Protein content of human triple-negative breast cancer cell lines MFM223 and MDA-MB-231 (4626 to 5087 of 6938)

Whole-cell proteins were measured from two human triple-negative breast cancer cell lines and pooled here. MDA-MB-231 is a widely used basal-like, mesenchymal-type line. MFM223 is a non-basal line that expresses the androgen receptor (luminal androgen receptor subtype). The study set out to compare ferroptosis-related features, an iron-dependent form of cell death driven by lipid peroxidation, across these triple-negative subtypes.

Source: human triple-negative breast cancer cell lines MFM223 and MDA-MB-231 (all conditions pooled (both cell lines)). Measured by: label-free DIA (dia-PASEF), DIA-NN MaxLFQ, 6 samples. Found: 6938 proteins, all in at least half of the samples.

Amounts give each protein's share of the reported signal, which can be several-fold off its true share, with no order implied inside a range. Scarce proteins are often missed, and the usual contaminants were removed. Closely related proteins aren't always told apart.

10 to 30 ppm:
gene	accession	name
ABCA1	O95477	Phospholipid-transporting ATPase ABCA1
ABCB6	Q9NP58	ATP-binding cassette sub-family B member 6
ABCB8	Q9NUT2	Mitochondrial potassium channel ATP-binding subunit
ADRM1	Q16186	Proteasomal ubiquitin receptor ADRM1
AFG1L	Q8WV93	AFG1-like ATPase
AGAP3	Q96P47	Arf-GAP with GTPase, ANK repeat and PH domain-containing protein 3
AGO1	Q9UL18	Protein argonaute-1
AHR	P35869	Aryl hydrocarbon receptor
AIF1L	Q9BQI0	Allograft inflammatory factor 1-like
AKAP11	Q9UKA4	A-kinase anchor protein 11
ALG11	Q2TAA5	GDP-Man:Man(3)GlcNAc(2)-PP-Dol alpha-1,2-mannosyltransferase
ALG13	Q9NP73	UDP-N-acetylglucosamine transferase subunit ALG13
ALG6	Q9Y672	Dolichyl pyrophosphate Man9GlcNAc2 alpha-1,3-glucosyltransferase
ANAPC2	Q9UJX6	Anaphase-promoting complex subunit 2
ANKRD13A	Q8IZ07	Ankyrin repeat domain-containing protein 13A
ANKRD16	Q6P6B7	Ankyrin repeat domain-containing protein 16
ANO1	Q5XXA6	Anoctamin-1
AP1M2	Q9Y6Q5	AP-1 complex subunit mu-2
AP1S2	P56377	AP-1 complex subunit sigma-2
APOBEC3B	Q9UH17	DNA dC->dU-editing enzyme APOBEC-3B
APOOL	Q6UXV4	MICOS complex subunit MIC27
ARFGEF3	Q5TH69	Brefeldin A-inhibited guanine nucleotide-exchange protein 3
ARHGAP10	A1A4S6	Rho GTPase-activating protein 10
ARHGAP32	A7KAX9	Rho GTPase-activating protein 32
ARMCX1	Q9P291	Armadillo repeat-containing X-linked protein 1
ARMT1	Q9H993	Damage-control phosphatase ARMT1
ARRB2	P32121	Beta-arrestin-2
ATE1	O95260	Arginyl-tRNA--protein transferase 1
ATP6AP2	O75787	Renin receptor
ATR	Q13535	Serine/threonine-protein kinase ATR
ATXN1	P54253	Ataxin-1
AVL9	Q8NBF6	Late secretory pathway protein AVL9 homolog
AZI2	Q9H6S1	5-azacytidine-induced protein 2
B4GAT1	O43505	Beta-1,4-glucuronyltransferase 1
BCS1L	Q9Y276	Mitochondrial chaperone BCS1
BEND7	Q8N7W2	BEN domain-containing protein 7
BLTP2	Q14667	Bridge-like lipid transfer protein family member 2
BLTP3B	A0JNW5	Bridge-like lipid transfer protein family member 3B
BOLA1	Q9Y3E2	BolA-like protein 1
BPHL	Q86WA6	Serine hydrolase BPHL
BRD1	O95696	Bromodomain-containing protein 1
BRPF1	P55201	Peregrin
BSCL2	Q96G97	Seipin
C19orf47	Q8N9M1	Uncharacterized protein C19orf47
C1orf198	Q9H425	Uncharacterized protein C1orf198
C2CD5	Q86YS7	C2 domain-containing protein 5
C6orf132	Q5T0Z8	Uncharacterized protein C6orf132
CA2	P00918	Carbonic anhydrase 2
CALCOCO1	Q9P1Z2	Calcium-binding and coiled-coil domain-containing protein 1
CBX2	Q14781	Chromobox protein homolog 2
CCDC174	Q6PII3	Coiled-coil domain-containing protein 174
CCDC186	Q7Z3E2	Coiled-coil domain-containing protein 186
CCDC88C	Q9P219	Protein Daple
CCDC91	Q7Z6B0	Coiled-coil domain-containing protein 91
CCNY	Q8ND76	Cyclin-Y
CDC37L1	Q7L3B6	Hsp90 co-chaperone Cdc37-like 1
CDCA2	Q69YH5	Cell division cycle-associated protein 2
CDK13	Q14004	Cyclin-dependent kinase 13
CDK17	Q00537	Cyclin-dependent kinase 17
CDR2L	Q86X02	Cerebellar degeneration-related protein 2-like
CEMIP	Q8WUJ3	Cell migration-inducing and hyaluronan-binding protein
CEMIP2	Q9UHN6	Cell surface hyaluronidase CEMIP2
CEP41	Q9BYV8	Centrosomal protein of 41 kDa
CEP44	Q9C0F1	Centrosomal protein of 44 kDa
CEP83	Q9Y592	Centrosomal protein of 83 kDa
CFAP97	Q9P2B7	Cilia- and flagella-associated protein 97
CHD8	Q9HCK8	Chromodomain-helicase-DNA-binding protein 8
CHST11	Q9NPF2	Carbohydrate sulfotransferase 11
CIZ1	Q9ULV3	Cip1-interacting zinc finger protein
CKAP2	Q8WWK9	Cytoskeleton-associated protein 2
CLCA2	Q9UQC9	Calcium-activated chloride channel regulator 2
CLGN	O14967	Calmegin
CLIC6	Q96NY7	Chloride intracellular channel protein 6
CLSPN	Q9HAW4	Claspin
CLSTN1	O94985	Calsyntenin-1
CNNM3	Q8NE01	Metal transporter CNNM3
CNOT6	Q9ULM6	CCR4-NOT transcription complex subunit 6
COG6	Q9Y2V7	Conserved oligomeric Golgi complex subunit 6
COL5A1	P20908	Collagen alpha-1(V) chain
COMMD7	Q86VX2	COMM domain-containing protein 7
COX17	Q14061	Cytochrome c oxidase copper chaperone
COX18	Q8N8Q8	Cytochrome c oxidase assembly protein COX18, mitochondrial
CPSF4	O95639	Cleavage and polyadenylation specificity factor subunit 4
CRBN	Q96SW2	Protein cereblon
CREG1	O75629	Protein CREG1
CRYBG3	Q68DQ2	Very large A-kinase anchor protein
CST1	P01037	Cystatin-SN
CTDNEP1	O95476	CTD nuclear envelope phosphatase 1
CTNNAL1	Q9UBT7	Alpha-catulin
CTSL	P07711	Procathepsin L
CTU1	Q7Z7A3	Cytoplasmic tRNA 2-thiolation protein 1
CXXC1	Q9P0U4	CXXC-type zinc finger protein 1
CYB561	P49447	Transmembrane ascorbate-dependent reductase CYB561
DAAM1	Q9Y4D1	Disheveled-associated activator of morphogenesis 1
DAB2IP	Q5VWQ8	Disabled homolog 2-interacting protein
DCAF11	Q8TEB1	DDB1- and CUL4-associated factor 11
DCAF6	Q58WW2	DDB1- and CUL4-associated factor 6
DCTN6	O00399	Dynactin subunit 6
DCUN1D3	Q8IWE4	DCN1-like protein 3
DDX11L8	A8MPP1	Putative ATP-dependent DNA helicase DDX11-like protein 8
DDX52	Q9Y2R4	Probable ATP-dependent RNA helicase DDX52
DECR2	Q9NUI1	Peroxisomal 2,4-dienoyl-CoA reductase [(3E)-enoyl-CoA-producing]
DEGS1	O15121	Sphingolipid delta(4)-desaturase DES1
DENND4A	Q7Z401	C-myc promoter-binding protein
DHX32	Q7L7V1	Putative pre-mRNA-splicing factor ATP-dependent RNA helicase DHX32
DHX33	Q9H6R0	ATP-dependent RNA helicase DHX33
DICER1	Q9UPY3	Endoribonuclease Dicer
DMAP1	Q9NPF5	DNA methyltransferase 1-associated protein 1
DNAJB14	Q8TBM8	DnaJ homolog subfamily B member 14
DOCK2	Q92608	Dedicator of cytokinesis protein 2
DOCK6	Q96HP0	Dedicator of cytokinesis protein 6
DOHH	Q9BU89	Deoxyhypusine hydroxylase
DPYSL3	Q14195	Dihydropyrimidinase-related protein 3
DROSHA	Q9NRR4	Ribonuclease 3
DTX3L	Q8TDB6	E3 ubiquitin-protein ligase DTX3L
DUS2	Q9NX74	tRNA-dihydrouridine(20) synthase [NAD(P)+]-like
DYM	Q7RTS9	Dymeclin
DYNLT1	P63172	Dynein light chain Tctex-type 1
E2F4	Q16254	Transcription factor E2F4
EFR3A	Q14156	Protein EFR3 homolog A
EHBP1	Q8NDI1	EH domain-binding protein 1
EIF2AK3	Q9NZJ5	Eukaryotic translation initiation factor 2-alpha kinase 3
ELP6	Q0PNE2	Elongator complex protein 6
EMSY	Q7Z589	BRCA2-interacting transcriptional repressor EMSY
ENDOG	Q14249	Endonuclease G, mitochondrial
EP300	Q09472	Histone acetyltransferase p300
EP400	Q96L91	E1A-binding protein p400
EPG5	Q9HCE0	Ectopic P granules protein 5 homolog
ERCC2	P18074	General transcription and DNA repair factor IIH helicase subunit XPD
ESS2	Q96DF8	Splicing factor ESS-2 homolog
EXD2	Q9NVH0	Exonuclease 3'-5' domain-containing protein 2
EXOC6B	Q9Y2D4	Exocyst complex component 6B
FAM120C	Q9NX05	Constitutive coactivator of PPAR-gamma-like protein 2
FAM136A	Q96C01	Protein FAM136A
FAM169A	Q9Y6X4	Soluble lamin-associated protein of 75 kDa
FAM3A	P98173	Protein FAM3A
FAR1	Q8WVX9	Fatty acyl-CoA reductase 1
FBXL15	Q9H469	F-box/LRR-repeat protein 15
FBXO21	O94952	F-box only protein 21
FBXO30	Q8TB52	F-box only protein 30
FBXO38	Q6PIJ6	F-box only protein 38
FCSK	Q8N0W3	L-fucose kinase
FERMT1	Q9BQL6	Fermitin family homolog 1
FGD5	Q6ZNL6	FYVE, RhoGEF and PH domain-containing protein 5
FGFR1OP2	Q9NVK5	FGFR1 oncogene partner 2
FIBP	O43427	Acidic fibroblast growth factor intracellular-binding protein
FKRP	Q9H9S5	Ribitol 5-phosphate transferase FKRP
GALK2	Q01415	N-acetylgalactosamine kinase
GALNT10	Q86SR1	Polypeptide N-acetylgalactosaminyltransferase 10
GALNT4	Q8N4A0	Polypeptide N-acetylgalactosaminyltransferase 4
GALNT5	Q7Z7M9	Polypeptide N-acetylgalactosaminyltransferase 5
GAN	Q9H2C0	Gigaxonin
GCFC2	P16383	Intron Large complex component GCFC2
GCNT1	Q02742	Beta-1,3-galactosyl-O-glycosyl-glycoprotein beta-1,6-N-acetylglucosaminyltransferase
GDAP1	Q8TB36	Ganglioside-induced differentiation-associated protein 1
GEMIN2	O14893	Gem-associated protein 2
GFPT2	O94808	Glutamine--fructose-6-phosphate aminotransferase [isomerizing] 2
GINS3	Q9BRX5	DNA replication complex GINS protein PSF3
GLA	P06280	Alpha-galactosidase A
GMIP	Q9P107	GEM-interacting protein
GNA12	Q03113	Guanine nucleotide-binding protein subunit alpha-12
GPRC5C	Q9NQ84	G-protein coupled receptor family C group 5 member C
GPSM2	P81274	G-protein-signaling modulator 2
GPT2	Q8TD30	Alanine aminotransferase 2
GRAMD1A	Q96CP6	Protein Aster-A
GRK2	P25098	Beta-adrenergic receptor kinase 1
GTF2E2	P29084	Transcription initiation factor IIE subunit beta
GTF2H1	P32780	General transcription factor IIH subunit 1
GTF3C2	Q8WUA4	General transcription factor 3C polypeptide 2
GTPBP1	O00178	GTP-binding protein 1
GTSE1	Q9NYZ3	G2 and S phase-expressed protein 1
GUF1	Q8N442	Translation factor GUF1, mitochondrial
HDAC4	P56524	Histone deacetylase 4
HEATR5A	Q86XA9	HEAT repeat-containing protein 5A
HELZ2	Q9BYK8	3'-5' exoribonuclease HELZ2
HERC2	O95714	E3 ubiquitin-protein ligase HERC2
HIBADH	P31937	3-hydroxyisobutyrate dehydrogenase, mitochondrial
HIRIP3	Q9BW71	HIRA-interacting protein 3
HMGA2	P52926	High mobility group protein HMGI-C
HPS6	Q86YV9	BLOC-2 complex member HPS6
HSPG2	P98160	Basement membrane-specific heparan sulfate proteoglycan core protein
HUS1	O60921	Checkpoint protein HUS1
HVCN1	Q96D96	Voltage-gated hydrogen channel 1
IFIH1	Q9BYX4	Interferon-induced helicase C domain-containing protein 1
IFT56	A0AVF1	Intraflagellar transport protein 56
IFT74	Q96LB3	Intraflagellar transport protein 74 homolog
IGFBP4	P22692	Insulin-like growth factor-binding protein 4
INTS2	Q9H0H0	Integrator complex subunit 2
IRAK4	Q9NWZ3	Interleukin-1 receptor-associated kinase 4
ITPKC	Q96DU7	Inositol-trisphosphate 3-kinase C
IVNS1ABP	Q9Y6Y0	Influenza virus NS1A-binding protein
JMY	Q8N9B5	Junction-mediating and -regulatory protein
KAT6A	Q92794	Histone acetyltransferase KAT6A
KATNA1	O75449	Katanin p60 ATPase-containing subunit A1
KCTD12	Q96CX2	BTB/POZ domain-containing protein KCTD12
KCTD3	Q9Y597	BTB/POZ domain-containing protein KCTD3
KDM4B	O94953	Lysine-specific demethylase 4B
KHDRBS3	O75525	KH domain-containing, RNA-binding, signal transduction-associated protein 3
KIAA1191	Q96A73	Putative monooxygenase p33MONOX
KIF14	Q15058	Kinesin-like protein KIF14
KIF1A	Q12756	Kinesin-like protein KIF1A
KIF21A	Q7Z4S6	Kinesin-like protein KIF21A
KIRREL1	Q96J84	Kin of IRRE-like protein 1
KLHL20	Q9Y2M5	Kelch-like protein 20
KMT2A	Q03164	Histone-lysine N-methyltransferase 2A
KMT2B	Q9UMN6	Histone-lysine N-methyltransferase 2B
LAMB2	P55268	Laminin subunit beta-2
LAMC2	Q13753	Laminin subunit gamma-2
LARP6	Q9BRS8	La-related protein 6
LENG8	Q96PV6	Leukocyte receptor cluster member 8
LIG4	P49917	DNA ligase 4
LIMK2	P53671	LIM domain kinase 2
LOXL2	Q9Y4K0	Lysyl oxidase homolog 2
LPIN1	Q14693	Phosphatidate phosphatase LPIN1
LRCH1	Q9Y2L9	Leucine-rich repeat and calponin homology domain-containing protein 1
LRRC20	Q8TCA0	Leucine-rich repeat-containing protein 20
LRRC8E	Q6NSJ5	Volume-regulated anion channel subunit LRRC8E
MAD2L2	Q9UI95	Mitotic spindle assembly checkpoint protein MAD2B
MAEA	Q7L5Y9	E3 ubiquitin-protein transferase MAEA
MAGED2	Q9UNF1	Melanoma-associated antigen D2
MAN1A2	O60476	Mannosyl-oligosaccharide 1,2-alpha-mannosidase IB
MANBA	O00462	Beta-mannosidase
MANSC1	Q9H8J5	MANSC domain-containing protein 1
MAP2K6	P52564	Dual specificity mitogen-activated protein kinase kinase 6
MAP3K1	Q13233	Mitogen-activated protein kinase kinase kinase 1
MAP4K3	Q8IVH8	Mitogen-activated protein kinase kinase kinase kinase 3
MARCHF6	O60337	E3 ubiquitin-protein ligase MARCHF6
MBD1	Q9UIS9	Methyl-CpG-binding domain protein 1
MBOAT2	Q6ZWT7	Membrane-bound glycerophospholipid O-acyltransferase 2
MCUR1	Q96AQ8	Mitochondrial calcium uniporter regulator 1
MED15	Q96RN5	Mediator of RNA polymerase II transcription subunit 15
MED4	Q9NPJ6	Mediator of RNA polymerase II transcription subunit 4
METTL13	Q8N6R0	eEF1A lysine and N-terminal methyltransferase
MEX3D	Q86XN8	RNA-binding protein MEX3D
MFAP3	P55082	Microfibril-associated glycoprotein 3
MGAT4B	Q9UQ53	Alpha-1,3-mannosyl-glycoprotein 4-beta-N-acetylglucosaminyltransferase B
MICA	Q29983	MHC class I polypeptide-related sequence A
MIGA1	Q8NAN2	Mitoguardin 1
MIS18BP1	Q6P0N0	Mis18-binding protein 1
MIX23	Q4VC31	Protein MIX23
MKLN1	Q9UL63	Muskelin
MKNK1	Q9BUB5	MAP kinase-interacting serine/threonine-protein kinase 1
MLYCD	O95822	Malonyl-CoA decarboxylase, mitochondrial
MON1A	Q86VX9	Vacuolar fusion protein MON1 homolog A
MORC3	Q14149	MORC family CW-type zinc finger protein 3
MORC4	Q8TE76	MORC family CW-type zinc finger protein 4
MRM1	Q6IN84	rRNA methyltransferase 1, mitochondrial
MROH1	Q8NDA8	Maestro heat-like repeat-containing protein family member 1
MRPL32	Q9BYC8	Large ribosomal subunit protein bL32m
MRPS24	Q96EL2	Small ribosomal subunit protein uS3m
MRPS30	Q9NP92	Large ribosomal subunit protein mL65
MSL1	Q68DK7	Male-specific lethal 1 homolog
MSRB3	Q8IXL7	Methionine-R-sulfoxide reductase B3
MST1R	Q04912	Macrophage-stimulating protein receptor
MTHFS	P49914	5-formyltetrahydrofolate cyclo-ligase
MTMR14	Q8NCE2	Phosphatidylinositol-3,5-bisphosphate 3-phosphatase MTMR14
MTUS1	Q9ULD2	Microtubule-associated tumor suppressor 1
MYO10	Q9HD67	Unconventional myosin-X
NAA25	Q14CX7	N-alpha-acetyltransferase 25, NatB auxiliary subunit
NAA30	Q147X3	N-alpha-acetyltransferase 30
NAB2	Q15742	NGFI-A-binding protein 2
NAGLU	P54802	Alpha-N-acetylglucosaminidase
NBR1	Q14596	Next to BRCA1 gene 1 protein
NCDN	Q9UBB6	Neurochondrin
NCK2	O43639	Cytoplasmic protein NCK2
NCOR1	O75376	Nuclear receptor corepressor 1
NES	P48681	Nestin
NFKBIE	O00221	NF-kappa-B inhibitor epsilon
NFX1	Q12986	Transcriptional repressor NF-X1
NFYC	Q13952	Nuclear transcription factor Y subunit gamma
NKTR	P30414	NK-tumor recognition protein
NME6	O75414	Nucleoside diphosphate kinase 6
NOA1	Q8NC60	Nitric oxide-associated protein 1
NOL12	Q9UGY1	Nucleolar protein 12
NOL8	Q76FK4	Nucleolar protein 8
NPRL3	Q12980	GATOR1 complex protein NPRL3
NSMCE1	Q8WV22	Non-structural maintenance of chromosomes element 1 homolog
NUDT19	A8MXV4	Acyl-coenzyme A diphosphatase NUDT19
OPLAH	O14841	5-oxoprolinase
PAG1	Q9NWQ8	Phosphoprotein associated with glycosphingolipid-enriched microdomains 1
PALMD	Q9NP74	Palmdelphin
PAN2	Q504Q3	PAN2-PAN3 deadenylation complex catalytic subunit PAN2
PAN3	Q58A45	PAN2-PAN3 deadenylation complex subunit PAN3
PARP2	Q9UGN5	Poly [ADP-ribose] polymerase 2
PARVB	Q9HBI1	Beta-parvin
PAXIP1	Q6ZW49	PAX-interacting protein 1
PCYOX1L	Q8NBM8	Prenylcysteine oxidase 1-like
PDPK1	O15530	3-phosphoinositide-dependent protein kinase 1
PDZD8	Q8NEN9	PDZ domain-containing protein 8
PEX1	O43933	Peroxisomal ATPase PEX1
PHF10	Q8WUB8	PHD finger protein 10
PHF2	O75151	Lysine-specific demethylase PHF2
PHF3	Q92576	PHD finger protein 3
PIGO	Q8TEQ8	GPI ethanolamine phosphate transferase 3, catalytic subunit
PIK3R4	Q99570	Phosphoinositide 3-kinase regulatory subunit 4
PIKFYVE	Q9Y2I7	1-phosphatidylinositol 3-phosphate 5-kinase
PKP1	Q13835	Plakophilin-1
PMS1	P54277	PMS1 protein homolog 1
POLE	Q07864	DNA polymerase epsilon catalytic subunit A
POLG	P54098	DNA polymerase subunit gamma-1
POLR1E	Q9GZS1	DNA-directed RNA polymerase I subunit RPA49
POMGNT1	Q8WZA1	Protein O-linked-mannose beta-1,2-N-acetylglucosaminyltransferase 1
PPFIBP2	Q8ND30	Liprin-beta-2
PPM1L	Q5SGD2	Protein phosphatase 1L
PPP1R21	Q6ZMI0	Protein phosphatase 1 regulatory subunit 21
PPP2R5A	Q15172	Serine/threonine-protein phosphatase 2A 56 kDa regulatory subunit alpha isoform
PPP4R3B	Q5MIZ7	Serine/threonine-protein phosphatase 4 regulatory subunit 3B
PQBP1	O60828	Polyglutamine-binding protein 1
PRDM10	Q9NQV6	PR domain zinc finger protein 10
PROCR	Q9UNN8	Endothelial protein C receptor
PRSS23	O95084	Serine protease 23
PRTFDC1	Q9NRG1	Phosphoribosyltransferase domain-containing protein 1
PSMB10	P40306	Proteasome subunit beta type-10
PSTPIP2	Q9H939	Proline-serine-threonine phosphatase-interacting protein 2
PTEN	P60484	Phosphatidylinositol 3,4,5-trisphosphate 3-phosphatase and dual-specificity protein phosphatase PTEN
PYROXD1	Q8WU10	Pyridine nucleotide-disulfide oxidoreductase domain-containing protein 1
RAB20	Q9NX57	Ras-related protein Rab-20
RAB28	P51157	Ras-related protein Rab-28
RAB43	Q86YS6	Ras-related protein Rab-43
RABEPK	Q7Z6M1	Rab9 effector protein with kelch motifs
RABL2A/RABL2B	Q9UBK7	Rab-like protein 2A
RAD51	Q06609	DNA repair protein RAD51 homolog 1
RAD51AP1	Q96B01	RAD51-associated protein 1
RAP1GAP	P47736	Rap1 GTPase-activating protein 1
RASSF7	Q02833	Ras association domain-containing protein 7
RAVER2	Q9HCJ3	Ribonucleoprotein PTB-binding 2
RBCK1	Q9BYM8	RanBP-type and C3HC4-type zinc finger-containing protein 1
RBKS	Q9H477	Ribokinase
RBM19	Q9Y4C8	Probable RNA-binding protein 19
RBM42	Q9BTD8	RNA-binding protein 42
RCC1L	Q96I51	RCC1-like G exchanging factor-like protein
RFTN1	Q14699	Raftlin
RIOK2	Q9BVS4	Serine/threonine-protein kinase RIO2
RIOK3	O14730	Serine/threonine-protein kinase RIO3
RMC1	Q96DM3	Regulator of MON1-CCZ1 complex
RNF14	Q9UBS8	E3 ubiquitin-protein ligase RNF14
RNF220	Q5VTB9	E3 ubiquitin-protein ligase RNF220
RNGTT	O60942	mRNA-capping enzyme
RRAS	P10301	Ras-related protein R-Ras
RUFY2	Q8WXA3	RUN and FYVE domain-containing protein 2
RUNDC1	Q96C34	RUN domain-containing protein 1
RXRA	P19793	Retinoic acid receptor RXR-alpha
SAMD4B	Q5PRF9	Protein Smaug homolog 2
SAMD9	Q5K651	Sterile alpha motif domain-containing protein 9
SASS6	Q6UVJ0	Spindle assembly abnormal protein 6 homolog
SATB2	Q9UPW6	DNA-binding protein SATB2
SCFD2	Q8WU76	Sec1 family domain-containing protein 2
SCGN	O76038	Secretagogin
SDC4	P31431	Syndecan-4
SEC14L2	O76054	SEC14-like protein 2
SENP3	Q9H4L4	Sentrin-specific protease 3
SERPINE1	P05121	Plasminogen activator inhibitor 1
SETD1A	O15047	Histone-lysine N-methyltransferase SETD1A
SF3B5	Q9BWJ5	Splicing factor 3B subunit 5
SFSWAP	Q12872	Splicing factor, suppressor of white-apricot homolog
SFT2D3	Q587I9	Vesicle transport protein SFT2C
SGF29	Q96ES7	SAGA-associated factor 29
SGO1	Q5FBB7	Shugoshin 1
SGTB	Q96EQ0	Small glutamine-rich tetratricopeptide repeat-containing protein beta
SH3BP2	P78314	SH3 domain-binding protein 2
SH3PXD2B	A1X283	SH3 and PX domain-containing protein 2B
SIAE	Q9HAT2	Sialate O-acetylesterase
SIK3	Q9Y2K2	Serine/threonine-protein kinase SIK3
SIRT1	Q96EB6	NAD-dependent protein deacetylase sirtuin-1
SIRT3	Q9NTG7	NAD-dependent protein deacetylase sirtuin-3, mitochondrial
SKA2	Q8WVK7	Spindle and kinetochore-associated protein 2
SLBP	Q14493	Histone RNA hairpin-binding protein
SLC12A9	Q9BXP2	Solute carrier family 12 member 9
SLC25A17	O43808	Peroxisomal membrane protein PMP34
SLC25A40	Q8TBP6	Mitochondrial glutathione transporter SLC25A40
SLC30A6	Q6NXT4	Zinc transporter 6
SLC33A1	O00400	Acetyl-coenzyme A transporter 1
SLC38A2	Q96QD8	Sodium-coupled neutral amino acid symporter 2
SLC39A14	Q15043	Metal cation symporter ZIP14
SLC4A7	Q9Y6M7	Sodium bicarbonate cotransporter 3
SLC9A6	Q92581	Sodium/hydrogen exchanger 6
SLC9A7	Q96T83	Sodium/hydrogen exchanger 7
SMAD4	Q13485	Mothers against decapentaplegic homolog 4
SMARCD1	Q96GM5	SWI/SNF-related matrix-associated actin-dependent regulator of chromatin subfamily D member 1
SMC5	Q8IY18	Structural maintenance of chromosomes protein 5
SMPD1	P17405	Sphingomyelin phosphodiesterase
SNUPN	O95149	Snurportin-1
SNX21	Q969T3	Sorting nexin-21
SNX30	Q5VWJ9	Sorting nexin-30
SNX7	Q9UNH6	Sorting nexin-7
SNX8	Q9Y5X2	Sorting nexin-8
SPAG1	Q07617	Sperm-associated antigen 1
SPIRE1	Q08AE8	Protein spire homolog 1
SREK1	Q8WXA9	Splicing regulatory glutamine/lysine-rich protein 1
SRSF2	Q01130	Serine/arginine-rich splicing factor 2
STK32C	Q86UX6	Serine/threonine-protein kinase 32C
STK33	Q9BYT3	Serine/threonine-protein kinase 33
STYX	Q8WUJ0	Serine/threonine/tyrosine-interacting protein
SYVN1	Q86TM6	E3 ubiquitin-protein ligase synoviolin
TADA3	O75528	Transcriptional adapter 3
TAF12	Q16514	Transcription initiation factor TFIID subunit 12
TBC1D10A	Q9BXI6	TBC1 domain family member 10A
TBC1D10B	Q4KMP7	TBC1 domain family member 10B
TBC1D8	O95759	TBC1 domain family member 8
TDRD7	Q8NHU6	Tudor domain-containing protein 7
TEAD3	Q99594	Transcriptional enhancer factor TEF-5
TFB1M	Q8WVM0	Dimethyladenosine transferase 1, mitochondrial
TGFBRAP1	Q8WUH2	Transforming growth factor-beta receptor-associated protein 1
TICRR	Q7Z2Z1	Treslin
TLK2	Q86UE8	Serine/threonine-protein kinase tousled-like 2
TMEM161A	Q9NX61	Transmembrane protein 161A
TMEM201	Q5SNT2	Transmembrane protein 201
TMEM237	Q96Q45	Transmembrane protein 237
TMEM68	Q96MH6	DGAT1/2-independent enzyme synthesizing storage lipids
TNFRSF10B	O14763	Tumor necrosis factor receptor superfamily member 10B
TNRC6A	Q8NDV7	Trinucleotide repeat-containing gene 6A protein
TOLLIP	Q9H0E2	Toll-interacting protein
TONSL	Q96HA7	Tonsoku-like protein
TOX4	O94842	TOX high mobility group box family member 4
TPCN1	Q9ULQ1	Two pore channel protein 1
TPCN2	Q8NHX9	Two pore channel protein 2
TPRG1L	Q5T0D9	Tumor protein p63-regulated gene 1-like protein
TRAPPC11	Q7Z392	Trafficking protein particle complex subunit 11
TRAPPC13	A5PLN9	Trafficking protein particle complex subunit 13
TRAPPC4	Q9Y296	Trafficking protein particle complex subunit 4
TRIM65	Q6PJ69	E3 ubiquitin-protein ligase TRIM65
TRMT11	Q7Z4G4	tRNA (guanine(10)-N(2))-methyltransferase TRMT11
TSC22D2	O75157	TSC22 domain family protein 2
TSPAN9	O75954	Tetraspanin-9
TTC27	Q6P3X3	Tetratricopeptide repeat protein 27
TTC39C	Q8N584	Tetratricopeptide repeat protein 39C
TTC5	Q8N0Z6	Tetratricopeptide repeat protein 5
TTL	Q8NG68	Tubulin--tyrosine ligase
TVP23B	Q9NYZ1	Golgi apparatus membrane protein TVP23 homolog B
TYW1	Q9NV66	S-adenosyl-L-methionine-dependent tRNA 4-demethylwyosine synthase TYW1
UBA7	P41226	Ubiquitin-like modifier-activating enzyme 7
UBE2G1	P62253	Ubiquitin-conjugating enzyme E2 G1
UIMC1	Q96RL1	BRCA1-A complex subunit RAP80
UNK	Q9C0B0	RING finger protein unkempt homolog
UPF3B	Q9BZI7	Regulator of nonsense transcripts 3B
URGCP	Q8TCY9	Up-regulator of cell proliferation
USP1	O94782	Ubiquitin carboxyl-terminal hydrolase 1
USP34	Q70CQ2	Ubiquitin carboxyl-terminal hydrolase 34
USP6NL	Q92738	USP6 N-terminal-like protein
UTP11	Q9Y3A2	Probable U3 small nucleolar RNA-associated protein 11
UVSSA	Q2YD98	UV-stimulated scaffold protein A
VPS72	Q15906	Vacuolar protein sorting-associated protein 72 homolog
VPS8	Q8N3P4	Vacuolar protein sorting-associated protein 8 homolog
VRK3	Q8IV63	Serine/threonine-protein kinase VRK3
WDFY3	Q8IZQ1	WD repeat and FYVE domain-containing protein 3
WDR24	Q96S15	GATOR2 complex protein WDR24
WDR45B	Q5MNZ6	WD repeat domain phosphoinositide-interacting protein 3
WDR7	Q9Y4E6	WD repeat-containing protein 7
WIPF1	O43516	WAS/WASL-interacting protein family member 1
WRAP73	Q9P2S5	WD repeat-containing protein WRAP73
XIAP	P98170	E3 ubiquitin-protein ligase XIAP
YAE1	Q9NRH1	Protein YAE1 homolog
YEATS4	O95619	YEATS domain-containing protein 4
YIF1B	Q5BJH7	Protein YIF1B
YRDC	Q86U90	Threonylcarbamoyl-AMP synthase
ZBTB21	Q9ULJ3	Zinc finger and BTB domain-containing protein 21
ZDHHC17	Q8IUH5	Palmitoyltransferase ZDHHC17
ZDHHC3	Q9NYG2	Palmitoyltransferase ZDHHC3
ZNF512	Q96ME7	Zinc finger protein 512
ZNF654	Q8IZM8	Zinc finger protein 654
ZNHIT2	Q9UHR6	Zinc finger HIT domain-containing protein 2
ZWILCH	Q9H900	Protein zwilch homolog